Homo sapiens NTN3, Netrin-3

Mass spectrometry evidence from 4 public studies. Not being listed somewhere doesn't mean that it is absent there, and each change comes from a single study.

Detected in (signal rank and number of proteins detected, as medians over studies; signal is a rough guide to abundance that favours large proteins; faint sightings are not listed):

- exocrine pancreas parenchyma [rank 1100 of 5900 (1 study)]
- pancreatic stroma [rank 2300 of 5300 (1 study)]
- COR-L24 cells [rank 4300 of 8500 (1 study)]
- Merkel cell carcinoma xenograft tumor (Homo sapiens with Mus musculus) [rank 5200 of 11000 (1 study)]
- D283 Med cells [rank 5400 of 9600 (1 study)]

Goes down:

- neoplastic parenchyma vs histologically healthy acinar parenchyma [microdissected parenchymal regions of pancreas from pancreatic ductal adenocarcinoma patients]: 2.4x (n=9)